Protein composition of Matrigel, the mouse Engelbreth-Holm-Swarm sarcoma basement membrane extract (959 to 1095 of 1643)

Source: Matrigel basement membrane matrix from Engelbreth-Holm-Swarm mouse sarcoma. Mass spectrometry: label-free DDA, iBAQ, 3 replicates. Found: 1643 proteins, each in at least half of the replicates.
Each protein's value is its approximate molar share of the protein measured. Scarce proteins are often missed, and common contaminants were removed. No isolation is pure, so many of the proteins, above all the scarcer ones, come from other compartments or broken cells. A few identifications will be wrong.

Rank	Symbol	Accession	Abundance (ppm)	Seen in
959	Srsf1	Q6PDM2	23	3/3
960	Tars3	Q8BLY2	22	3/3
961	Sf3b1	Q99NB9	22	3/3
962	Tjp1	P39447	22	3/3
963	Ppif	Q99KR7	22	2/3
964	Bag2	Q91YN9	22	2/3
965	Nucb2	P81117	22	3/3
966	Snrnp200	Q6P4T2	22	3/3
967	Shmt2/Shmt1	Q9CZN7	22	3/3
968	Pgrmc1	O55022	22	3/3
969	Pum2	Q80U58	22	3/3
970	Cnot4	Q8BT14	22	3/3
971	8030474K03Rik	F6R3T1	22	3/3
972	Gps1	Q99LD4	22	3/3
973	Cnot1	Q6ZQ08	22	3/3
974	Tom1	O88746	22	3/3
975	Pdxdc1	Q99K01	22	3/3
976	Rab3il1	Q8VDV3	21	3/3
977	Tubb6	Q922F4	21	2/3
978	Hip1	Q8VD75	21	3/3
979	Csde1	Q91W50	21	3/3
980	Lap3	Q9CPY7	21	3/3
981	Scfd2	Q8BTY8	21	3/3
982	Coro1a	O89053	21	2/3
983	Mcm5	P49718	21	3/3
984	Hadh	Q61425	21	3/3
985	Eif2b4	Q61749	21	2/3
986	Ylpm1	Q9R0I7	21	3/3
987	Col12a1	Q60847	21	3/3
988	Gaa	P70699	21	3/3
989	FAM120A	Q6A0A9	21	3/3
990	Myo1e	E9Q634	21	3/3
991	Rbp4	Q00724	21	3/3
992	Ppan	Q91YU8	20	3/3
993	Mcrip1	Q3UGS4	20	3/3
994	Ppa1	Q9D819	20	3/3
995	Cnot7	Q60809	20	2/3
996	Akap8l	Q9R0L7	20	3/3
997	Senp3	Q9EP97	20	3/3
998	U2af2	P26369	20	2/3
999	Uqcrc1	Q9CZ13	20	3/3
1000	Rprd2	Q6NXI6	20	3/3
1001	Atn1	O35126	20	3/3
1002	Nans	Q99J77	20	2/3
1003	Pxn	Q8VI36	20	3/3
1004	Arfgap3	Q9D8S3	20	3/3
1005	Arid1a	A2BH40	20	3/3
1006	Celf1	P28659	20	2/3
1007	Get3	O54984	20	3/3
1008	Arpc1b	Q9WV32	20	3/3
1009	Aaas	P58742	20	3/3
1010	Zfp384	D3YX49	20	3/3
1011	Nucb1	Q02819	19	3/3
1012	Abi1	Q8CBW3	19	2/3
1013	Dctn1	O08788	19	3/3
1014	Cpne3	Q8BT60	19	3/3
1015	Plekhf1	Q3TB82	19	3/3
1016	Capn1	O35350	19	3/3
1017	Mad1l1	Q9WTX8	19	3/3
1018	Pygb/Pygm/Pygl	Q8CI94	19	3/3
1019	Itsn2	Q9Z0R6	19	3/3
1020	Vta1	Q9CR26	19	2/3
1021	Rtcb	Q99LF4	19	3/3
1022	Uap1l1/Uap1	Q3TW96	19	3/3
1023	D1Pas1/Ddx3x	P16381	19	3/3
1024	Ndufv1	Q91YT0	19	3/3
1025	Tmed10	Q9D1D4	19	3/3
1026	Cdc42ep1	Q91W92	19	3/3
1027	Sall1/Sall3	Q9ER74	19	2/3
1028	Actn3	O88990	19	3/3
1029	Serpinc1	P32261	19	3/3
1030	Hdac1	O09106	19	3/3
1031	Ankrd17	Q99NH0	19	3/3
1032	Nup43	P59235	19	3/3
1033	Ilkap	Q8R0F6	19	3/3
1034	Prkcd	P28867	19	3/3
1035	Nt5dc2	A0A2I3BRL0	19	3/3
1036	Dnajc19	Q9CQV7	19	3/3
1037	Mrpl39	Q9JKF7	19	3/3
1038	Psme2	P97372	19	2/3
1039	Pou2f1	P25425	19	3/3
1040	Igkv12-41	P01635	19	2/3
1041	Srm	Q64674	19	3/3
1042	Ywhab	Q9CQV8	18	3/3
1043	Copg1	Q9QZE5	18	3/3
1044	Sucla2	Q9Z2I9	18	3/3
1045	Rcn1	Q05186	18	2/3
1046	Cemip	Q8BI06	18	3/3
1047	Mrpl14	Q9D1I6	18	2/3
1048	Cyfip1/Cyfip2	Q7TMB8	18	3/3
1049	Cttn	Q60598	18	2/3
1050	Polr2a	P08775	18	3/3
1051	Mia2	Q91ZV0	18	3/3
1052	App	P12023	18	3/3
1053	Adrm1	Q9JKV1	18	3/3
1054	Ncoa3	O09000	18	3/3
1055	Pbrm1	Q8BSQ9	18	3/3
1056	Ago2/Ago1/Ago3/…	Q8CJG0	18	3/3
1057	Cul1	Q9WTX6	18	3/3
1058	Fcho2	Q3UQN2	18	3/3
1059	Tm9sf3	Q9ET30	18	2/3
1060	Tnks1bp1	P58871	18	3/3
1061	Emd	O08579	18	3/3
1062	Eif4g3	Q80XI3	18	3/3
1063	G3bp2	P97379	17	3/3
1064	Ythdf2	Q91YT7	17	2/3
1065	Pfkp	Q9WUA3	17	3/3
1066	Ogt	Q8CGY8	17	3/3
1067	Git2	E9PVA6	17	3/3
1068	Pard6b	Q9JK83	17	2/3
1069	Wdr3	Q8BHB4	17	3/3
1070	Nup37	Q9CWU9	17	2/3
1071	Akr1b1	P45376	17	3/3
1072	Champ1	Q8K327	17	3/3
1073	Ap2a1	P17426	17	3/3
1074	Polr1c	P52432	17	3/3
1075	Sympk	Q80X82	17	3/3
1076	Tacc3	Q9JJ11	17	3/3
1077	Pdlim5	Q8CI51	17	2/3
1078	Clint1	Q99KN9	17	3/3
1079	Bcas2	Q9D287	17	3/3
1080	As3mt	Q91WU5	16	3/3
1081	Mrc1	Q61830	16	3/3
1082	Dhx15/Dhx8	O35286	16	3/3
1083	Scamp3	O35609	16	3/3
1084	Pelp1	Q9DBD5	16	3/3
1085	Decr1	Q9CQ62	16	3/3
1086	Cpn1	Q9JJN5	16	3/3
1087	Hibadh	Q99L13	16	3/3
1088	Hsph1	Q61699	16	3/3
1089	Stam	P70297	16	2/3
1090	Fkbp3	Q62446	16	2/3
1091	Sri	Q6P069	16	3/3
1092	Stoml2	Q99JB2	16	2/3
1093	Dusp9	Q7TNL7	16	2/3
1094	Cpt2	P52825	16	3/3
1095	Tbl2	Q9R099	16	3/3